## Metabolites detected by GC-TOF MS in stool of 2.5-month-old human infants

Parents in a birth cohort collected their children's stool at home, kept it refrigerated and brought it to the laboratory within a day, where it was frozen. Fecal extracts were analysed by untargeted gas chromatography–time-of-flight mass spectrometry after chemical derivatization. This page covers samples taken at 2.5 months of age and pools infants born vaginally or by caesarean section, whether breastfed or not.

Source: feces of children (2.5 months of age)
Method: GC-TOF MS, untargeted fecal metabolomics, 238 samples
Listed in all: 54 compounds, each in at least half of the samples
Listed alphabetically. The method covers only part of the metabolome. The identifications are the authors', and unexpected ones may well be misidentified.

1-Pentadecanol: detected in 235 of 238; 2-Ketoadipic acid: detected in 237 of 238; 3,4-Dihydroxyhydrocinnamic acid: detected in 227 of 238; 3,4-Dihydroxyphenylacetic acid: detected in 233 of 238; 3-(3-Hydroxyphenyl)propionic acid: detected in 219 of 238; 3-Indoleacetonitrile: detected in 236 of 238; 3-Phosphoglyceric acid: detected in 235 of 238; 4-Hydroxyphenylacetic acid: detected in 229 of 238; 4-Hydroxyphenyllactic acid.
5-Hydroxyindoleacetic acid: detected in 230 of 238; 5-Oxoproline; 9-Octadecen-1-ol; Aconitic acid: detected in 218 of 238; Allose: detected in 173 of 238; Altrose: detected in 233 of 238; Arachidonic acid: detected in 235 of 238; Arginine: detected in 211 of 238; Ascorbic acid: detected in 232 of 238.
Asparagine: detected in 231 of 238; CAR 16:0: detected in 234 of 238; Fructose: detected in 228 of 238; Fucose: detected in 221 of 238; Galactonic acid: detected in 227 of 238; Glycerol: detected in 234 of 238; Glycine: detected in 235 of 238; Hexose; Iditol: detected in 225 of 238.
Inositol: detected in 236 of 238; Lauric acid: detected in 232 of 238; Maltose: detected in 226 of 238; Mannitol: detected in 228 of 238; Melibiose: detected in 225 of 238; MG 18:0; N-Acetylglucosamine: detected in 227 of 238; N-Acetylglutamic acid: detected in 232 of 238; Oleic acid: detected in 233 of 238.
Palmitic acid; Palmitoleic acid; Pantothenic acid: detected in 226 of 238; Pentadecanoic acid: detected in 236 of 238; Pinitol: detected in 226 of 238; Putrescine: detected in 234 of 238; Quinolinic acid: detected in 235 of 238; Ribitol: detected in 232 of 238; Ribonic acid: detected in 228 of 238.
Ribose: detected in 225 of 238; Shikimic acid: detected in 233 of 238; Sinapic acid: detected in 230 of 238; Sophorose: detected in 232 of 238; Stearic acid: detected in 233 of 238; Succinic acid: detected in 231 of 238; Threitol: detected in 225 of 238; Trehalose: detected in 210 of 238; UDP-glucuronic acid: detected in 234 of 238.

The detected compounds mix dietary sugars and sugar alcohols, fatty acids and microbial products. Among the microbial products are aromatic acids such as 4-hydroxyphenyllactic acid, which bifidobacteria make from tyrosine. Assignments of sugar isomers such as allose, altrose and iditol by GC-MS are tentative, and the list is not ranked by amount.